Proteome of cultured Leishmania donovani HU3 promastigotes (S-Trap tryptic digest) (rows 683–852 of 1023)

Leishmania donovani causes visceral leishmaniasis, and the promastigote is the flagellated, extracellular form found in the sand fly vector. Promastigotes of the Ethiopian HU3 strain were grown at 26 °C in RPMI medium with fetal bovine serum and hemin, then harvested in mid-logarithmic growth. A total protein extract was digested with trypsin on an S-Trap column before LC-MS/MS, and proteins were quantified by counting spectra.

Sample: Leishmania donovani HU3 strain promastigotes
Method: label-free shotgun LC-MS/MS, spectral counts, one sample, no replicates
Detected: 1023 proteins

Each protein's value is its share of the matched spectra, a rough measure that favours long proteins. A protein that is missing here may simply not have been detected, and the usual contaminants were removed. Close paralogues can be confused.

683. CGC20_10440 – ribose-phosphate diphosphokinase [E0Z5R2] | 0.045%
684. LdCL_310018100 – Amidohydrolase, putative [A0A3Q8IIH2] | 0.045%
685. CGC20_9015 – Core histone H2A/H2B/H3/H4 family protein [A0A3S7WVC7] | 0.045%
686. LDHU3_28.1870 – Haloacid_dehalogenase-like_hydrolase_putative/Gen eDB:LmjF.28.1370 [A0A6J8FED0] | 0.045%
687. CGC20_9355 – Hypothetical_protein_conserved [A0A504X2A4] | 0.045%
688. CGC20_33165 – Ribokinase [A0A504XFV8] | 0.045%
689. CGC20_19420 – L-2-hydroxyglutarate dehydrogenase, mitochondrial [A0A504XWQ7] | 0.045%
690. CGC20_5275 – Ribosomal protein S28e family protein [A0A504XY16] | 0.045%
691. CGC20_10255 – Uncharacterized protein [A0A504YCQ4] | 0.045%
692. CGC20_18125 – Mitochondrial RNA binding protein, putative [A0A3Q8IB02] | 0.045%
693. LDBPK_303480 – Protein mkt1, putative [A0A3Q8IF24] | 0.045%
694. CGC20_34915 – Serine/threonine-protein phosphatase [A0A3Q8IH18] | 0.045%
695. CGC20_14505 – CS domain containing protein, putative [A0A3S5H807] | 0.045%
696. CGC20_9245 – Mitogen-activated protein kinase kinase kinase, putative [A0A3S7WVE9] | 0.045%
697. LdCL_230005500 – Peptidyl-prolyl cis-trans isomerase [A0A3S7WXF4] | 0.045%
698. CGC20_4115 – DNA-directed RNA polymerase subunit beta [A0A3S7X436] | 0.045%
699. CGC21_8605 – Flagellar attachment zone protein 1 conserved domain-containing protein [A0A504WXX1] | 0.045%
700. CGC20_36490 – Hypothetical_protein_conserved [A0A504X7D2] | 0.045%
701. A0A504XC73 – Proteasome subunit beta | 0.045%
702. CGC20_14100 – Diacylglycerol kinase [A0A504XFT6] | 0.045%
703. CGC20_19855 – deoxyribose-phosphate aldolase [A0A504XQC8] | 0.045%
704. CGC20_29935 – ATP-dependent protease HslVU, ATPase subunit [A0A504XWZ3] | 0.045%
705. LDHU3_12.0530 – 3'-nucleotidase/nuclease [A0A6J8F9W6] | 0.045%
706. LDBPK_020330 – non-specific serine/threonine protein kinase [A0A451EJH2] | 0.045%
707. LDHU3_26.3590 – 6-phosphogluconolactonase [A0A6J8FEF8] | 0.045%
708. CGC20_7760 – Cytochrome b5-like Heme/Steroid binding domain family protein [A0A3S7WQZ7] | 0.045%
709. CGC21_16895 – Palmitoyltransferase PFA5 [A0A504XN37] | 0.045%
710. CGC20_35470 – Uncharacterized protein [A0A3Q8IHB3] | 0.045%
711. CGC20_39235 – Protein kinase A catalytic subunit [A0A3Q8IB30] | 0.045%
712. CGC20_23920 – 26S proteasome subunit P45 family protein [A0A3S7WRY0] | 0.045%
713. CGC20_12645 – Malate dehydrogenase [A0A3Q8IH05] | 0.045%
714. CGC21_13885 – rRNA 2'-O-methyltransferase fibrillarin [A0A3S5H830] | 0.045%
715. LdCL_070016200 – Nucleolar RNA-binding protein, putative [A0A3S5H611] | 0.045%
716. CGC21_14095 – NIPSNAP family protein [A0A3S7XB71] | 0.045%
717. LDBPK_050490 – Uncharacterized protein [E9B8D9] | 0.045%
718. nh2 – Inosine-guanine nucleoside hydrolase, putative [Q18L65] | 0.045%
719. CGC21_32290 – Flagellar attachment zone protein 1 conserved domain-containing protein [A0A3Q8IPD3] | 0.045%
720. CGC21_13735 – Acetyltransferase (GNAT) family protein [A0A3Q8IJ73] | 0.037%
721. CGC20_5605 – 60S ribosomal protein L35, putative [E9BIP6] | 0.037%
722. CGC21_17945 – Acidocalcisomal exopolyphosphatase, putative [E9B795] | 0.037%
723. LDHU3_25.0580 – RNA-binding_protein_putative_UPB1/GeneDB:LmjF.25. 0490 [A0A6J8FD87] | 0.037%
724. CGC20_22340 – Hypothetical_protein_conserved [A0A504Y3C9] | 0.037%
725. CGC20_24045 – Leucine Rich repeats (2 copies) family protein [A0A3S7WPA7] | 0.037%
726. CGC20_29070 – Poly-zinc finger protein 2, putative [A0A3S5H821] | 0.037%
727. CGC20_36310 – Eukaryotic translation initiation factor 1A, putative [A0A3S5H6W6] | 0.037%
728. CGC20_30670 – Cytoplasmic translation machinery associated protein, putative [A0A3S5H6H9] | 0.037%
729. CGC21_10175 – Acetylornithine deacetylase (ArgE) [A0A3S5H5X0] | 0.037%
730. LDBPK_030500 – RRM domain-containing protein [E9B7R8] | 0.037%
731. CGC21_34910 – NAD binding domain of 6-phosphogluconate dehydrogenase family protein [A0A504X9D8] | 0.037%
732. CGC21_0015 – Zinc finger, C3HC4 type (RING finger) family protein [A0A504XSM4] | 0.037%
733. CGC21_36020 – formate--tetrahydrofolate ligase [A0A504XBE1] | 0.037%
734. CGC20_21215 – RNA binding protein, putative [A0A3S7X829] | 0.037%
735. CGC20_20610 – Nucleolar protein family a member-like protein [A0A3S7X8I5] | 0.037%
736. LdCL_020005300 – Aminopeptidase P1, putative [A0A451EJE2] | 0.037%
737. CGC20_3565 – Alpha/beta hydrolase family protein [A0A504X012] | 0.037%
738. CGC20_2995 – Phosphatidylethanolamine N-methyltransferase [A0A504X2W9] | 0.037%
739. CGC20_7160 – DREV methyltransferase family protein [A0A504X686] | 0.037%
740. CGC20_35145 – Hypothetical_protein_conserved [A0A504XGB4] | 0.037%
741. CGC21_2250 – Uncharacterized protein [A0A504XLH3] | 0.037%
742. CGC20_14595 – Hypothetical_protein_conserved [A0A504XJG4] | 0.037%
743. CGC20_26120 – Protein kinase domain family protein [A0A504XLV8] | 0.037%
744. CGC20_21285 – C2_domain_containing_protein_putative/GeneDB:LmjF.34.2540 [A0A504XP81] | 0.037%
745. CGC20_38220 – tyrosine--tRNA ligase [A0A504XZR6] | 0.037%
746. CGC20_22145 – Uncharacterized protein [A0A504Y1U1] | 0.037%
747. LDHU3_27.0680 – Calpain-like_cysteine_peptidase_putative/GeneDB:L mjF.27.0490/GeneDB:LmjF.27.0500/GeneDB:LmjF.27.0510 [A0A6J8FFW9] | 0.037%
748. CGC20_10615 – Peptidase M20/M25/M40 family protein [A0A3S7X6U2] | 0.037%
749. CGC21_12255 – Ubiquitin carboxyl-terminal hydrolase [A0A3S7X418] | 0.037%
750. CGC21_37925 – Aminotransferase class I and II family protein [E9BQ72] | 0.037%
751. P43152 – Hypoxanthine-guanine phosphoribosyltransferase | 0.037%
752. CGC21_23290 – Ras family protein [A0A504XCI2] | 0.037%
753. CGC21_1720 – 60S acidic ribosomal protein, putative [A0A3Q8IA63] | 0.037%
754. A0A3Q8IAT0 – Hypothetical_protein_conserved | 0.037%
755. CGC21_15755 – Glycosomal membrane like protein [A0A3Q8IB71] | 0.037%
756. CGC20_11910 – Dynein axonemal light chain 1 [A0A3Q8IC25] | 0.037%
757. LdCL_250012600 – Uncharacterized protein [A0A3Q8IC96] | 0.037%
758. CGC21_30700 – Uncharacterized protein [A0A3Q8IHN0] | 0.037%
759. LdCL_360048900 – ATP-dependent protease subunit HslV [A0A3Q8IJF8] | 0.037%
760. CGC21_10830 – Smr domain-containing protein [A0A3Q8IKE2] | 0.037%
761. CGC20_10895 – Hypothetical_protein_conserved [A0A3S7X6J5] | 0.037%
762. LDHU3_34.1980 – Hypothetical_protein [A0A6J8FQ07] | 0.037%
763. CGC20_5970 – Uncharacterized protein [A0A504XAJ6] | 0.037%
764. CGC21_23335 – MIF4G domain family protein [A0A504XK99] | 0.037%
765. CGC20_0385 – Glutaredoxin family protein [A0A3Q8IP85] | 0.037%
766. CGC21_24255 – Lanosterol synthase, putative [A0A3S5H5R6] | 0.037%
767. CGC20_2215 – Enoyl-[acyl-carrier-protein] reductase, putative [A0A3Q8IE60] | 0.037%
768. CGC20_4500 – Insulinase (Peptidase M16) family protein [A0A504XPF3] | 0.037%
769. CGC20_6140 – CAS/CSE protein, C-terminus family protein [A0A504X4Y6] | 0.037%
770. CGC20_7310 – Protein kinase domain family protein [A0A504X6C1] | 0.037%
771. CGC20_31290 – SNAP_protein_putative/GeneDB:LmjF.20.1690 [A0A504X8N9] | 0.037%
772. CGC20_31225 – CHORD_putative/Pfam:PF04968 [A0A504XC89] | 0.037%
773. CGC20_32345 – Aminotransferase class IV family protein [A0A504XEE5] | 0.037%
774. CGC20_26110 – Pumillio_protein_8_putative/GeneDB:LmjF.25.2360 [A0A504XJZ0] | 0.037%
775. CGC20_20050 – Protein kinase domain family protein [A0A504XR17] | 0.037%
776. LdCL_040005100 – Calcium-transporting ATPase [A0A451EJU6] | 0.037%
777. CGC20_24225 – MYND finger family protein [A0A504XTK7] | 0.037%
778. CGC20_4605 – Glycine cleavage system P protein [A0A504XTT9] | 0.037%
779. CGC20_10240 – UDP-glucose 4-epimerase [A0A504Y359] | 0.037%
780. CGC21_10140 – Serine/threonine-protein phosphatase 2A activator [A0A504Y4R9] | 0.037%
781. LDHU3_14.1750 – Serine hydroxymethyltransferase [A0A6J8F6I2] | 0.037%
782. LDHU3_34.2460 – p25-alpha_putative/Pfam:PF05517 [A0A6J8FLP8] | 0.037%
783. CGC20_28830 – RNA helicase [A0A504X279] | 0.037%
784. CGC20_27600 – Ribosome assembly factor mrt4 [A0A3S7XBL0] | 0.037%
785. LDBPK_071150 – RNA binding protein-like protein [E9B9A9] | 0.037%
786. CGC20_24895 – Probable enoyl-CoA hydratase, mitochondrial [A0A3Q8IIZ5] | 0.037%
787. CGC20_6390 – Aldehyde dehydrogenase family protein [A0A3S7X3U5] | 0.037%
788. CGC20_8835 – peptidylprolyl isomerase [A0A504WYQ5] | 0.037%
789. CGC20_35285 – Myosin head (Motor domain) family protein [A0A504XEC7] | 0.037%
790. CGC20_0485 – Protein kinase domain family protein [A0A504XGM6] | 0.037%
791. CGC20_4420 – AMP-binding enzyme family protein [A0A504XJD9] | 0.037%
792. LdCL_250015400 – Dynein heavy chain, cytoplasmic [A0A3Q8IDA6] | 0.037%
793. CGC20_24650 – RNA binding protein, putative [A0A3Q8IRM8] | 0.037%
794. CGC21_26330 – Cofilin/tropomyosin-type actin-binding family protein [A0A3S7X7X8] | 0.037%
795. LDBPK_090380 – ATP-dependent protease ATPase subunit HslU2 [A0A3S5H6B8] | 0.037%
796. CGC20_1485 – Cytochrome C1 family protein [A0A3S7WPP0] | 0.037%
797. CGC20_11675 – Ubiquitin carboxyl-terminal hydrolase [A0A3S7WY30] | 0.037%
798. CGC20_22180 – Synaptobrevin family protein [A0A3Q8IE03] | 0.037%
799. CGC20_12320 – Lysophospholipase, putative [A0A3S7WYH3] | 0.037%
800. CGC21_35230 – Prefoldin subunit family protein [A0A3S7X344] | 0.037%
801. CGC21_9735 – AFG1-like ATPase family protein [E9B8J6] | 0.037%
802. LDBPK_240650 – Kinesin-like protein [A0A3S7WY84] | 0.037%
803. CGC20_26820 – Prefoldin subunit 4 [A0A3Q8ID97] | 0.037%
804. CGC20_36355 – Protein tyrosine phosphatase PRL-1 [A0A3Q8I9A9] | 0.037%
805. LDBPK_231980 – Nucleoside_2-deoxyribosyltransferase_putative/Pfa m:PF05014 [E9BGL2] | 0.037%
806. CGC21_6040 – Aldose 1-epimerase family protein [A0A3S7X8Z3] | 0.037%
807. CGC21_19190 – ABC transporter family protein [E9BE75] | 0.037%
808. LdCL_170011500 – RNA-binding protein, putative [A0A3Q8IAN2] | 0.037%
809. CGC20_7220 – Mitochondrial glycofamily protein [A0A3Q8IBW7] | 0.037%
810. AAH – Adenine aminohydrolase [Q4JGM1] | 0.03%
811. CGC21_25970 – Uncharacterized protein [E9BQS7] | 0.03%
812. LDBPK_320710 – OSM3-like kinesin, putative [E9BNH5] | 0.03%
813. A0A3S7XA80 – Proteasome subunit beta | 0.03%
814. LDHU3_36.6730 – Paraflagellar_rod_component_putative/GeneDB:LmjF. 36.4780 [A0A6J8FSN0] | 0.03%
815. CGC21_37355 – Uncharacterized protein [A0A504Y5N5] | 0.03%
816. CGC20_18300 – Uncharacterized protein [A0A504XVR2] | 0.03%
817. CGC20_15225 – Chaperone_protein_DNAj_putative/GeneDB:LmjF.35.29 80 [A0A504XGQ7] | 0.03%
818. CGC20_37175 – Soluble NSF attachment protein, SNAP family protein [A0A504X6P8] | 0.03%
819. CGC20_29325 – 3-hydroxyacyl-CoA dehydrogenase, NAD binding domain family protein [A0A504X222] | 0.03%
820. CGC20_30910 – ATPase ASNA1 homolog [A0A504WVH0] | 0.03%
821. LdCL_040013200 – 60S_ribosomal_protein_L10_putative/GeneDB:LmjF.04.0750/GeneDB:LmjF.04.0950 [A0A3S5H5C5] | 0.03%
822. LdCL_160010500 – Orotidine 5'-phosphate decarboxylase [A0A3Q8IAC7] | 0.03%
823. CGC20_18375 – Cytochrome c oxidase subunit 10, putative [A0A3S7WXI5] | 0.03%
824. CGC20_16155 – Centrin, putative [A0A3S7WXD9] | 0.03%
825. LdCL_350029600 – Autophagy-related protein 24 [A0A3Q8IV97] | 0.03%
826. CGC21_27675 – Non-heme dioxygenase in morphine synthesis N-terminal protein family protein [A0A3Q8IEZ1] | 0.03%
827. CGC20_18000 – Hypothetical_protein_conserved [A0A3Q8ICK8] | 0.03%
828. CGC21_24795 – Coatomer subunit delta [A0A3Q8IAE4] | 0.03%
829. CGC20_25455 – AAA domain (Cdc48 subfamily) protein [A0A504XU00] | 0.03%
830. LdCL_140009200 – Uncharacterized protein [A0A3Q8I9T1] | 0.03%
831. CGC20_16630 – 40S ribosomal protein S15, putative [A0A3Q8IC71] | 0.03%
832. LDBPK_151200 – 60S acidic ribosomal protein P2 [A0A3Q8ICC2] | 0.03%
833. LdCL_280026000 – Ribose 5-phosphate isomerase, putative [A0A3Q8ID81] | 0.03%
834. CGC20_31430 – Calpain-like cysteine peptidase, putative [A0A3Q8IDP8] | 0.03%
835. CGC20_15170 – glycerol kinase [A0A3Q8IFA1] | 0.03%
836. CGC20_14015 – Proteasome subunit beta [A0A3S7X127] | 0.03%
837. LDBPK_070130 – RNA helicase [E9B909] | 0.03%
838. LdCL_360010500 – Protein phosphatase 2C-like protein [A0A3Q8IK65] | 0.03%
839. CGC21_17085 – HIT domain family protein [A0A504XP99] | 0.03%
840. CGC20_9160 – WD domain, G-beta repeat family protein [A0A504XA08] | 0.03%
841. CGC20_20470 – Palmitoyltransferase [A0A504XED4] | 0.03%
842. CGC20_19240 – Kinetoplast-associated protein, putative [A0A504XL21] | 0.03%
843. CGC21_29360 – Acireductone dioxygenase [A0A504XMB6] | 0.03%
844. CGC20_17245 – Protein kinase domain family protein [A0A504XMF5] | 0.03%
845. CGC21_15095 – Pyridine nucleotide-disulfide oxidoreductase family protein [A0A504XMG9] | 0.03%
846. CGC21_16005 – signal-recognition-particle GTPase [A0A504XU85] | 0.03%
847. LDBPK_292560 – Heat shock protein 20, putative [A0A3Q8IBN6] | 0.03%
848. CGC20_18400 – Vacuolar (H+)-ATPase G subunit family protein [A0A504XVT2] | 0.03%
849. CGC20_30335 – Microtubule associated protein (MAP65/ASE1 family) protein [A0A504XX81] | 0.03%
850. LDHU3_21.1020 – Temperature_dependent_protein_affecting_M2_dsRNA_ replication_putative/Pfam:PF12247/Pfam:PF12246 [A0A6J8FAF2] | 0.03%
851. LDBPK_303120 – Homoserine kinase [E9BM55] | 0.03%
852. CGC21_26910 – hydroxyacylglutathione hydrolase [E9BRB8] | 0.03%